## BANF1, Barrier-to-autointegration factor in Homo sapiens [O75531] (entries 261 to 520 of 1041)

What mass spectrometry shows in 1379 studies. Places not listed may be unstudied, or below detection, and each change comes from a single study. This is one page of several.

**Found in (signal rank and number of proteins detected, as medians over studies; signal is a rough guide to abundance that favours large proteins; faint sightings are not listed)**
- iPSC-derived podocytes	#500 of 3400 (1 study)
- thyroid	#370 of 1900 (2 studies, 300 to 450)
- triple-negative breast cancer cells	#410 of 2300 (1 study)
- N/TERT keratinocytes	#590 of 4700 (1 study)
- LOUCY cells	#520 of 3600 (1 study)
- colorectal adenoma	#620 of 5200 (2 studies, 450 to 790)
- HSB-2 cells	#500 of 3300 (1 study)
- spleen	#500 of 3200 (1 study)
- peripheral blood leukemia cells	#660 of 5600 (3 studies, 640 to 1100)
- 1321N1 cells	#910 of 11000 (1 study)
- skin fibroblasts	#580 of 4400 (7 studies, 300 to 1500)
- bone marrow mesenchymal progenitor cells	#520 of 3500 (1 study)
- exocrine pancreas	#680 of 5800 (2 studies, 520 to 850)
- pancreatic ductal adenocarcinoma cells	#340 of 1400 (1 study)
- muscle-tendon tissue	#500 of 3000 (1 study)
- bone marrow reticulocytes	#380 of 1700 (1 study)
- brain	#690 of 5700 (2 studies, 630 to 750)
- dermal fibroblasts	#690 of 5700 (8 studies, middle half 500 to 1800)
- HCT116 cells	#640 of 4900 (33 studies, middle half 470 to 1400)
- interventricular septum	#680 of 5400 (1 study)
- SK-HEP-1 cells	#550 of 3600 (1 study)
- HepAD38 cells	#620 of 4400 (1 study)
- Kasumi-1 cells	#620 of 4500 (3 studies, 410 to 1600)
- keratinocytes	#600 of 4100 (4 studies, 220 to 1500)
- hTERT RPE-1 cells	#790 of 7100 (3 studies, 410 to 1700)
- CD3+ T cells	#520 of 3100 (1 study)
- nasal mucosa	#460 of 2400 (2 studies, 300 to 620)
- THP-1 cells	#650 of 4800 (14 studies, middle half 510 to 1200)
- AGS cells	#680 of 5300 (3 studies)
- melanoma tumor	#490 of 2700 (1 study)
- colon submucosa/wall	#520 of 3000 (1 study)
- SW1463 cells	#870 of 8600 (1 study)
- HaCaT cells	#450 of 2300 (10 studies, middle half 300 to 790)
- SK-N-SH cells (Homo sapiens with Severe acute respiratory syndrome coronavirus 2)	#640 of 4600 (1 study)
- HFE145 cells	#460 of 2400 (1 study)
- paraganglioma	#560 of 3500 (1 study)
- CD34+ bone marrow cells	#610 of 4100 (1 study)
- H226 cells	#530 of 3100 (1 study)
- brown adipocytes	#520 of 3100 (1 study)
- glioblastoma	#670 of 5000 (6 studies, 88 to 1900)
- HK-2 cells	#650 of 4600 (2 studies, 280 to 1000)
- WM239A cells	#800 of 7200 (1 study)
- Huh7 cells (Homo sapiens with Zika virus)	#400 of 1800 (1 study)
- ReN-derived astrocytes	#460 of 2300 (1 study)
- activated CD4+ T cells	#560 of 3400 (1 study)
- KMS-34 cells	#660 of 4700 (1 study)
- Capan-2 cells	#460 of 2300 (2 studies, 400 to 530)
- monocyte-derived mature dendritic cells (Homo sapiens with Human alphaherpesvirus 2)	#600 of 3900 (1 study)
- HPAF-II cells	#470 of 2300 (2 studies, 280 to 660)
- stem cell-derived cerebral organoids	#730 of 5600 (1 study)
- MOLT-16 cells	#570 of 3400 (1 study)
- AC16 cells (Homo sapiens with Severe acute respiratory syndrome coronavirus 2)	#650 of 4400 (1 study)
- NCI-H1650 cells	#570 of 3300 (1 study)
- semen	#420 of 1800 (1 study)
- Burkitt lymphoma tumor	#690 of 4900 (1 study)
- sputum	#470 of 2200 (2 studies, 400 to 540)
- peripheral nerve	#210 of 450 (1 study)
- GP2d cells	#790 of 6200 (1 study)
- high-grade glioma	#680 of 4600 (1 study)
- NCI-H1975 cells	#900 of 7900 (1 study)
- MSTO-211H spheroids	#190 of 360 (1 study)
- bile duct	#680 of 4600 (1 study)
- stratum corneum	#600 of 3500 (1 study)
- HFF-1 cells (Homo sapiens with Human betaherpesvirus 5)	#720 of 5100 (1 study)
- ChiPS4 cells	#630 of 3900 (1 study)
- KYSE-270 cells	#920 of 8300 (1 study)
- CD8+ T cells	#450 of 2000 (2 studies, 360 to 540)
- rectal cancer	#640 of 4000 (1 study)
- SaOS-2 cells	#750 of 5400 (2 studies, 110 to 1400)
- T cells	#590 of 3300 (4 studies, 250 to 1100)
- iPSC-derived skeletal muscle cells	#350 of 1200 (1 study)
- type 1 skeletal muscle fibers	#440 of 1900 (1 study)
- NCI-H660 cells	#1000 of 9500 (1 study)
- 786-O cells	#450 of 1900 (2 studies, 370 to 530)
- SK-N-BE(2) cells	#830 of 6600 (2 studies, 220 to 1400)
- jejunal enteroids	#840 of 6700 (1 study)
- Mast97 cells	#960 of 8700 (1 study)
- meningioma	#480 of 2100 (1 study)
- DKFZ-BT66 cells	#780 of 5700 (1 study)
- Huh7 cells (Homo sapiens with Dengue virus)	#440 of 1800 (1 study)
- SK-MEL-2 cells	#850 of 6600 (1 study)
- ECRF24 cells	#600 of 3300 (1 study)
- mature monocyte-derived dendritic cells (Homo sapiens with human herpesvirus 1)	#650 of 3800 (1 study)
- intervertebral disc (Homo sapiens with Mycobacterium tuberculosis)	#390 of 1400 (1 study)
- SW48 cells	#620 of 3400 (1 study)
- pheochromocytoma cells	#650 of 3600 (1 study)
- sperm	#620 of 3300 (8 studies, middle half 150 to 1000)
- transplanted colon organoids	#740 of 4700 (1 study)
- DU145 cells	#850 of 6200 (2 studies, 360 to 1300)
- MRC-5 cells	#640 of 3500 (3 studies, 290 to 1400)
- iPSC-derived macrophages	#790 of 5300 (3 studies, 670 to 2300)
- meibomian gland carcinoma cells	#660 of 3800 (1 study)
- myoblasts	#560 of 2700 (2 studies)
- MCF10A cells	#730 of 4500 (10 studies, middle half 380 to 960)
- DKFZ-BT40 cells	#820 of 5600 (1 study)
- embryo	#380 of 1200 (1 study)
- OVCAR-8 cells	#870 of 6300 (2 studies, 83 to 1700)
- lung	#610 of 3100 (9 studies, middle half 450 to 810)
- pancreatic cancer cells	#870 of 6300 (1 study)
- PNT1A cells	#800 of 5300 (1 study)
- menstrual blood-derived mesenchymal stem cells	#390 of 1300 (1 study)
- Hs 766T cells	#540 of 2400 (2 studies, 440 to 640)
- A375 cells	#850 of 5900 (14 studies, middle half 360 to 1200)
- alveolar type 2 epithelial cells	#560 of 2600 (1 study)
- jejunal mucosa	#890 of 6400 (1 study)
- hCMEC/D3 cells	#820 of 5500 (2 studies, 280 to 1400)
- H9 embryonic stem cells	#750 of 4600 (1 study)
- intervertebral disc	#420 of 1400 (1 study)
- THP-1 cells (Homo sapiens with Mycobacterium marinum)	#620 of 3100 (1 study)
- fibroblasts	#850 of 5700 (6 studies, 280 to 1300)
- breast	#580 of 2600 (5 studies, 440 to 1700)
- C3A cells	#660 of 3400 (1 study)
- aortic endothelial cells	#880 of 6100 (2 studies, 330 to 1400)
- type 2 skeletal muscle fibers	#490 of 1900 (1 study)
- BLM cells	#990 of 7700 (1 study)
- A549 cells (Homo sapiens with Simian adenovirus Y25 with Severe acute respiratory syndrome coronavirus 2)	#910 of 6400 (1 study)
- MKL-1 cells (Homo sapiens with Merkel cell polyomavirus)	#710 of 3900 (1 study)
- foreskin fibroblasts	#620 of 3000 (3 studies, 210 to 1800)
- adrenal medulla	#570 of 2400 (1 study)
- HK-2 cells (Homo sapiens with Severe acute respiratory syndrome coronavirus 2)	#760 of 4300 (1 study)
- epiretinal membrane	#390 of 1200 (1 study)
- DLD-1 cells	#710 of 3800 (9 studies, middle half 410 to 820)
- A549 cells	#910 of 6200 (29 studies, middle half 400 to 1900)
- K562 cells	#890 of 5900 (24 studies, middle half 440 to 1700)
- Flp-In T-REx 293 cells	#1100 of 8300 (1 study)
- CFPAC-1 cells	#540 of 2200 (2 studies, 470 to 610)
- proximal tubular epithelial cells	#930 of 6400 (1 study)
- endometrial organoids	#380 of 1100 (1 study)
- bronchial epithelial cells	#860 of 5500 (1 study)
- monocytes	#690 of 3400 (2 studies, 580 to 790)
- A549 cells (Homo sapiens with Human adenovirus C serotype 5)	#880 of 5600 (1 study)
- myospheres	#580 of 2500 (1 study)
- colorectal cancer organoids	#930 of 6200 (3 studies, 630 to 1400)
- SW1990 cells	#990 of 7000 (1 study)
- JJN-3 cells	#1100 of 8400 (1 study)
- skeletal muscle fibers	#550 of 2200 (7 studies, 160 to 720)
- cortical neurons	#550 of 2200 (1 study)
- T-REx-293 cells	#1000 of 7100 (2 studies, 870 to 1100)
- medulloblastoma	#1000 of 7700 (2 studies, 440 to 1600)
- internal thoracic artery endothelial cells	#650 of 3000 (1 study)
- C1R cells	#570 of 2200 (1 study)
- THP-1 macrophages (Homo sapiens with Vaccinia virus)	#1000 of 7200 (1 study)
- bronchial epithelial cells (Homo sapiens with Severe acute respiratory syndrome-related coronavirus)	#880 of 5400 (1 study)
- colon mucosa	#740 of 3700 (4 studies, 660 to 1500)
- TT cells	#1100 of 8100 (1 study)
- A431/CCKBR cells	#720 of 3500 (1 study)
- DAOY cells	#940 of 5900 (2 studies, 630 to 1200)
- vagina (microbial community with Homo sapiens)	#280 of 520 (1 study)
- liver sinusoidal endothelial cells	#1000 of 6800 (1 study)
- HepG2 cells	#960 of 6200 (19 studies, middle half 660 to 1700)
- HL-60 cells	#830 of 4600 (6 studies, 280 to 1500)
- anterior lens capsule	#910 of 5500 (1 study)
- intestinal epithelial cell monolayers	#910 of 5500 (1 study)
- MDA-MB-468 cells	#930 of 5600 (5 studies, 310 to 1600)
- lung adenocarcinoma cells	#1000 of 7100 (2 studies, 820 to 1300)
- H1792 cells	#670 of 2900 (1 study)
- skeletal muscle	#650 of 2700 (11 studies, middle half 440 to 1200)
- embryonic stem cells	#1100 of 7100 (6 studies, 260 to 3000)
- KM12 cells	#1000 of 6700 (1 study)
- THP-1 macrophages	#720 of 3200 (11 studies, middle half 300 to 1200)
- neural stem cell spheroids	#660 of 2600 (1 study)
- MIA PaCa-2 cells	#910 of 5200 (12 studies, middle half 670 to 1200)
- LS1034 cells	#1100 of 7900 (1 study)
- 2102Ep cells	#720 of 3200 (1 study)
- bronchial epithelial cells (Homo sapiens with Severe acute respiratory syndrome coronavirus 2)	#940 of 5400 (1 study)
- bone marrow mesenchymal stromal cells	#890 of 4800 (2 studies, 450 to 1300)
- monocyte-derived macrophages	#840 of 4300 (7 studies, 560 to 1300)
- mesenchymal stem cells	#1000 of 6300 (3 studies, 970 to 1300)
- colorectal tumor	#820 of 4000 (5 studies, 290 to 2200)
- Caki-2 cells	#590 of 2100 (2 studies, 360 to 830)
- PeTa cells	#780 of 3700 (1 study)
- articular chondrocytes	#820 of 4000 (2 studies, 310 to 1300)
- A1847 cells	#860 of 4400 (1 study)
- myoblasts (Homo sapiens with Zika virus)	#740 of 3300 (1 study)
- H4 cells	#930 of 5100 (1 study)
- acute myeloid leukemia cells	#850 of 4300 (1 study)
- thrombus	#630 of 2300 (1 study)
- circulating osteoprogenitor cells	#700 of 2900 (1 study)
- skull	#850 of 4200 (2 studies, 520 to 1200)
- amnion	#600 of 2100 (1 study)
- CD34+ hematopoietic stem/progenitor cells	#1100 of 7000 (1 study)
- PSN1 cells	#1200 of 8900 (1 study)
- 451Lu cells	#830 of 4000 (1 study)
- HPAC cells	#650 of 2400 (3 studies, 520 to 1500)
- HFFF-TERT fibroblasts (Homo sapiens with Human betaherpesvirus 5)	#1100 of 7000 (2 studies, 990 to 1200)
- NCI-H929 cells	#1200 of 8500 (1 study)
- ascending colon	#630 of 2300 (1 study)
- kidney tubulointerstitium	#1100 of 6800 (1 study)
- vestibular schwannoma	#310 of 530 (1 study)
- BT-474 cells	#1000 of 5800 (4 studies, 200 to 1800)
- SUM159PT cells	#1000 of 5600 (6 studies, 150 to 3500)
- PC-3 cells	#1100 of 6600 (8 studies, middle half 430 to 2500)
- LGG275 astrocytoma cells	#980 of 5300 (1 study)
- HSMM-C3 cells	#860 of 4100 (1 study)
- infected red blood cells (Plasmodium falciparum with Homo sapiens)	#590 of 1900 (1 study)
- Caki-1 cells	#630 of 2200 (3 studies, 550 to 660)
- HBEC3-KT cells	#920 of 4600 (1 study)
- seminal plasma	#380 of 780 (1 study)
- WPMY-1 cells	#750 of 3100 (1 study)
- RH36 cells	#890 of 4300 (1 study)
- monocyte-derived dendritic cells	#630 of 2100 (1 study)
- pancreatic tumor	#980 of 5100 (4 studies, 780 to 3100)
- pancreatic cancer cell lines	#820 of 3500 (1 study)
- hepatic stellate cells	#1100 of 6400 (1 study)
- maternal-fetal contact region	#480 of 1200 (1 study)
- A431 cells	#1100 of 6200 (4 studies, 590 to 1200)
- fibroblasts (Homo sapiens with Human betaherpesvirus 5)	#1200 of 6900 (1 study)
- urothelial tumoroids	#860 of 3800 (1 study)
- glomerulus	#600 of 1900 (3 studies, 330 to 900)
- outer foreskin	#350 of 600 (1 study)
- CD4+ T cells	#1000 of 5200 (4 studies, 450 to 1500)
- ERα-CALUX cells	#980 of 4700 (1 study)
- thyroid gland	#920 of 4100 (2 studies, 610 to 1200)
- prostate	#980 of 4700 (2 studies, 880 to 1100)
- fibroblasts (Homo sapiens with Murine respirovirus)	#1200 of 7300 (1 study)
- HUVEC	#1100 of 6300 (6 studies, 320 to 3700)
- visceral adipose tissue	#680 of 2300 (3 studies, 540 to 1200)
- ACHN cells	#840 of 3400 (1 study)
- pancreatic stellate cells	#460 of 1000 (1 study)
- glomeruli	#890 of 3800 (2 studies, 660 to 1100)
- neutrophils	#790 of 3000 (4 studies, 310 to 1300)
- skeletal muscle myotubes	#840 of 3400 (2 studies, 800 to 880)
- WaGa cells (Homo sapiens with Merkel cell polyomavirus)	#940 of 4200 (1 study)
- skin tumor	#860 of 3500 (2 studies, 87 to 1600)
- sweat	#450 of 940 (1 study)
- soleus muscle	#1000 of 4700 (2 studies, 920 to 1100)
- AsPC-1 cells	#920 of 4000 (3 studies, 740 to 1300)
- mature monocyte-derived dendritic cells (Homo sapiens with human herpesvirus 2)	#900 of 3800 (1 study)
- meninges	#820 of 3100 (1 study)
- ileum	#870 of 3500 (1 study)
- colon	#960 of 4300 (7 studies, 380 to 1700)
- infrarenal aorta	#710 of 2300 (1 study)
- PL45 cells	#730 of 2500 (1 study)
- Ewing sarcoma xenograft tumors (Homo sapiens with Mus musculus)	#1100 of 5600 (1 study)
- mammary gland	#460 of 950 (1 study)
- choroid plexus organoids	#1200 of 6300 (1 study)
- BE(2)-C cells	#1100 of 5400 (2 studies, 270 to 1900)
- cardiac microtissue	#860 of 3300 (1 study)
- iPSC-derived neural cells	#1400 of 8300 (1 study)
- cultured breast cell line	#1300 of 6900 (1 study)
- peripheral blood AML blasts	#1100 of 5500 (1 study)
- liver	#1100 of 4900 (15 studies, middle half 880 to 2700)
- NALM-6 cells	#1400 of 8100 (1 study)
- organotypic epidermis	#1200 of 6700 (1 study)
- cardiac fibroblasts	#960 of 3900 (1 study)
- SW620 cells	#900 of 3500 (5 studies, 610 to 1800)
- ACH-3P cells	#780 of 2600 (1 study)
- urothelial tumor cells	#930 of 3700 (1 study)
- breast cell lines	#740 of 2300 (1 study)
- SGBS preadipocytes	#780 of 2600 (1 study)
- embryoid bodies	#1300 of 7200 (1 study)
- SiHa cells (Homo sapiens with Human papillomavirus type 16)	#970 of 3900 (1 study)
- iPSC-derived astrocytes (Homo sapiens with JC polyomavirus)	#1300 of 7600 (1 study)
- LS174T cells	#1100 of 4700 (2 studies, 730 to 1400)
- MKN45 cells	#760 of 2400 (1 study)
- cortical organoids	#1100 of 4900 (4 studies, 110 to 2200)
- myocardium	#820 of 2800 (1 study)
- gingiva	#590 of 1400 (1 study)
- A-498 cells	#1100 of 5300 (2 studies, 970 to 1300)
- RPTEC/TERT1 cells	#900 of 3300 (2 studies, 730 to 1100)